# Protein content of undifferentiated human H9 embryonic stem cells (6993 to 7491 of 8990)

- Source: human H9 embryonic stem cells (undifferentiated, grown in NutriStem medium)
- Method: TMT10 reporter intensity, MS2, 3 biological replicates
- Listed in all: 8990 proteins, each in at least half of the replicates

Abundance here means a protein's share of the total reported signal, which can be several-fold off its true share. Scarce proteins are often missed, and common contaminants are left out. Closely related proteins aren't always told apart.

gene	abundance (ppm)
GPATCH2	12
EOLA2/EOLA1	12
TNFRSF10B	12
TMCC1	12
ADAT1	12
BSCL2	12
LSAMP	12
PIGO	12
ACTBL2	12
CPNE8	12
RESF1	12
TMEM41A	12
SYN3	12
IGDCC4	12
EIF4EBP1	12
SLC12A6	12
HIVEP1	12
PIGW	12
PDE1C	12
TRPM4	12
BRINP1	12
TAF1A	12
ZNF554	12
CRELD1	12
GPAM	12
ZNF689	12
CXCL12	12
CNTN1	12
ZNF397	12
TAP1	12
ARSA	12
SLC8A1	12
GREB1	12
SPON1	12
KANSL2	12
GALC	12
CRADD	12
DENND2B	12
LAYN	12
FAM83F	12
KCNN2	12
CADPS2	12
ZSCAN25	12
BRF1	12
USP38	12
ZBTB11	12
FBXW5	12
C2orf69	11
LPL	11
PLXNA3	11
DCUN1D4	11
ATP9A	11
PLAUR	11
CCDC77	11
UBE2L6	11
CLMP	11
GRAMD2B	11
LIN9	11
USP54	11
F10	11
INO80C	11
EVI5L	11
TSC22D4	11
FAM83B	11
STARD13	11
RAB27A	11
AFTPH	11
CEBPG	11
CNTRL	11
PHETA1	11
UBE2E1	11
PGM5	11
CLIC6	11
HECW2	11
ENOSF1	11
THBS3	11
TMUB1	11
TOX	11
ADCY3	11
FHOD3	11
LARP6	11
GSDMD	11
IFRD1	11
NFATC3	11
ANKHD1-EIF4EBP3	11
ACYP2	11
KBTBD11	11
ICA1L	11
TRIM4	11
MTCL3	11
NIN	11
BIRC5	11
AMZ2	11
MCM10	11
DHDDS	11
TMEM39A	11
MRPS14	11
VAMP4	11
MTFMT	11
HDAC8	11
SLC35F6	11
NRIP1	11
ELF1	11
POMGNT2	11
RIC1	11
RNASEH2C	11
AP4S1	11
FADS3	11
NOL12	11
PGAP4	11
STC2	11
UBIAD1	11
E2F3	11
CEP95	11
JMY	11
FAM177A1	11
CASTOR2	11
PHKG2	11
EPC1	11
RHBDF1	11
DPY19L4	11
CEP20	11
MCM9	11
BLOC1S5	11
LMO4	11
PTX3	11
TPM1	11
EMP3	11
TSPAN3	11
ATF6	11
ADGRL3	11
TNRC6C	11
TSPAN31	11
RC3H2	11
STXBP5	11
SIDT2	11
GSTT1	11
RBL1	11
MFSD11	11
MCL1	11
VAMP5	11
STX2	11
BLOC1S1	11
KDM5A	11
RFLNB	11
FHIP2B	11
DTX3L	11
VAMP7	11
PARL	11
TTC9C	11
STARD4	11
JPH1	11
DDX3Y	11
SYT7	11
IFT43	11
CHMP4C	11
CTU2	11
YIPF1	11
SLC1A1	11
SMOC1	11
TUSC2	11
ARL6	11
TMEM67	11
NEBL	11
CEP128	11
DEGS1	11
RFXANK	11
GALNT10	11
ESPN	10
ZSCAN18	10
CACFD1	10
LIX1L	10
GALNT5	10
NPAT	10
LPIN1	10
MED28	10
CDA	10
SLC8A2	10
SLC27A6	10
POLR3K	10
CRYL1	10
COQ6	10
NKIRAS1	10
RABIF	10
PTGR3	10
CENPO	10
TSPYL5	10
PPP1R3D	10
WFIKKN1	10
RAPGEF1	10
ADAMTS7	10
BRAF	10
APBA1	10
SLC25A10	10
CRTC1	10
EAF1	10
FBXO9	10
IFIT2	10
GAMT	10
DCBLD1	10
MAPKAPK5	10
ATRIP	10
GANC	10
STXBP6	10
DMAC2L	10
DMAC2	10
NAB1	10
POMT1	10
ZEB1	10
MAFG	10
PABPC5	10
SNX14	10
KIT	10
SESN3	10
KLC3	10
RSAD1	10
LRP6	10
SYNPO	10
ZNHIT2	10
TRAM2	10
GON7	10
PEX26	10
PLCB1	10
DENND5A	10
ZBTB16	10
SYNGR1	10
MRM2	10
RAB29	10
ARHGAP28	10
ZNF354A	10
C2CD3	10
KMT2C	10
SRF	10
FANCA	9.9
C4orf50	9.9
SRSF8	9.9
TNK1	9.9
CHCHD1	9.9
UBE2B	9.9
CASP1/CARD16	9.9
TIMP1	9.9
CBX8	9.9
EFNA5	9.9
GPATCH2L	9.9
KHNYN	9.9
FRZB	9.9
SBNO2	9.9
IFT70B/IFT70A	9.9
ELFN1	9.9
DNALI1	9.9
FANCE	9.9
TXN2	9.8
SERINC1	9.8
FHIP1A	9.8
DIXDC1	9.8
MRNIP	9.8
NMI	9.8
TRIM39	9.8
FBXO45	9.8
GDF15	9.8
POU3F1	9.8
AASDH	9.8
CMC4	9.8
KDR	9.8
TNFRSF11B	9.7
SLFN11	9.7
TYRO3	9.7
MAN2B2	9.7
PEX16	9.7
OTULINL	9.7
MGAT4B	9.7
ATXN1L	9.7
COA1	9.7
PPP1R12B	9.7
M0R2C6	9.6
GINM1	9.6
COL4A5	9.6
SULF2	9.6
DEPDC7	9.6
EFR3B	9.6
ZBED5	9.6
GAS6	9.6
B3GALT6	9.6
PSG5/PSG7/PSG4	9.6
NPRL2	9.6
TVP23B/TVP23C	9.6
SLC41A3	9.6
SUMF1	9.6
MFSD4B	9.6
IFI35	9.5
FAM161A	9.5
SFMBT1	9.5
PRPF40B	9.5
OVCA2	9.5
TMEM179B	9.5
NCOA7	9.5
ST14	9.5
BBLN	9.5
FAM20B	9.5
PLXNA2	9.5
USF2	9.4
UBE2D1/UBE2D4	9.4
MASP1	9.4
NR2C2	9.4
OSTM1	9.4
TPGS2	9.4
TCEAL7	9.4
FKBP11	9.4
PTPMT1	9.4
PYROXD1	9.3
ANGPTL2	9.3
PDE3A	9.3
CMC2	9.3
TADA2B	9.3
GPR180	9.3
CCPG1	9.3
METTL2A	9.2
ABCC5	9.2
CD40	9.2
ZNF691	9.2
MBD2	9.2
TSTD1	9.2
ATF7	9.2
RNASEL	9.2
APLF	9.2
RFX3	9.2
APBB1	9.2
COX7C	9.2
ZNF761	9.2
SCRN3	9.2
CADM2	9.2
SPATA20	9.2
GLI3	9.1
YBEY	9.1
ZBTB1	9.1
LPCAT4	9.1
CHST6/CHST5	9.1
GYPC	9.1
NHS	9.1
WRAP73	9.1
CDC45	9.1
SGCD	9
RNF7	9
TMEM47	9
MGARP	9
NADSYN1	9
SPIN2B/SPIN2A	9
CLEC11A	9
REST	9
ZC3H10	9
ZDBF2	9
PFKFB4	9
TNRC6A	9
GAS7	9
AP3S2	9
MAPK9	9
HEXIM2	9
DHRSX	9
PANX1	9
CP	9
ZNF625	9
PAN3	8.9
C2CD2	8.9
AMMECR1L	8.9
CFAP410	8.9
GAS1	8.9
DCAF6	8.9
APBA3	8.9
C9orf72	8.9
NDFIP1	8.9
RAB15	8.9
HSPB7	8.9
ESCO1	8.9
PARD6G	8.9
ERVK-5/ERVK-8/ERVK-6/…	8.9
HEG1	8.8
LHX5/LHX1	8.8
EPS8L1	8.8
KAT2A	8.8
TMEM119	8.8
FBXL7	8.8
SHROOM4	8.8
NACAD	8.8
TBC1D10A	8.8
PSMB8	8.8
RASSF7	8.8
MVB12B	8.8
SUSD5	8.8
MLLT11	8.8
NTM	8.8
THBS4	8.8
ZC3H3	8.8
LETMD1	8.7
OXLD1/ZNF598	8.7
SLC2A10	8.7
PTPRM	8.7
FOXP1	8.7
PCIF1	8.7
FAR2	8.7
MAP3K3	8.7
COL16A1	8.7
MAST1	8.7
COL9A2	8.7
C1RL	8.7
HAAO	8.6
TRDMT1	8.6
UGT3A2	8.6
MAPK1IP1L	8.6
ITPRIP	8.6
ANGPTL3	8.6
DMWD	8.6
MAP3K11	8.6
GRAMD1B	8.6
SDHAF3	8.6
NFKBIB	8.6
WWP1	8.6
SLC9A7	8.6
ASTE1	8.5
PRDM11	8.5
MED13	8.5
BRWD1	8.5
RASA4/RASA4B	8.5
TRAK1	8.5
SPIN4	8.5
CIB1	8.5
FAM200C	8.5
MSL2	8.5
TFPT	8.5
ROGDI	8.5
MRPL33	8.4
SLC67A1	8.4
CTHRC1	8.4
CDC42SE2	8.4
MBIP	8.4
PPFIBP2	8.4
ATP2B3	8.4
FPGT	8.4
F11	8.4
SPPL2B	8.4
PHF20	8.4
SP100	8.4
CDKN1A	8.4
IFT20	8.4
DGCR2	8.4
H7C417	8.4
MEA1	8.4
NLGN2	8.4
TRAPPC6A	8.4
RNF141	8.3
KCNMA1	8.3
RNF115	8.3
CCDC102A	8.3
MCFD2	8.3
JAG1	8.3
PAG1	8.3
SLC2A13	8.3
ABHD13	8.3
TSC22D3	8.3
PIP4P2	8.3
ID3	8.3
CACNG6	8.3
HSPB6	8.3
CIC	8.3
BBS4	8.3
ZNHIT3	8.2
LHFPL2	8.2
CHSY1	8.2
GALNT4	8.2
YJU2B	8.2
FKTN	8.2
TTC31	8.2
NRCAM	8.2
FAM110B	8.2
DKK1	8.2
TMEM38B	8.2
BCL7B	8.2
SENP8	8.2
ZZZ3	8.2
MOB3B	8.2
SCAPER	8.1
ATP8A1	8.1
KCTD2	8.1
TRPT1	8.1
DLK1	8.1
KDF1	8.1
COMTD1	8.1
pk	8.1
USP37	8.1
MBOAT2	8.1
PACS2	8.1
ABTB3	8.1
MYPN	8.1
CNTFR	8
FOXJ3	8
CREB3L2	8
RAP1GAP	8
CYP26A1	8
IRAK1	8
TTC39B	8